Title: Protein phosphatase, Mg2+/Mn2+ dependent 1F (PPM1F), Gallus gallus [A0A1D5PLT1]

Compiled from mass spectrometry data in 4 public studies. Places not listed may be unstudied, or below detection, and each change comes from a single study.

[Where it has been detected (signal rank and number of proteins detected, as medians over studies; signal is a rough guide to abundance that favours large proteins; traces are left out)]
• DT40 cells	#2600 of 4100 (1 study)
• bursa of Fabricius (Gallus gallus with Reticuloendotheliosis virus)	#3300 of 5600 (1 study)
• brain	#3800 of 6300 (1 study)

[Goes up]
• chondrogenic micromass cultures from chicken embryonic limb bud chondroprogenitor cells; day 6 vs day 1 of chondrogenic culture: 1.6× (n=3)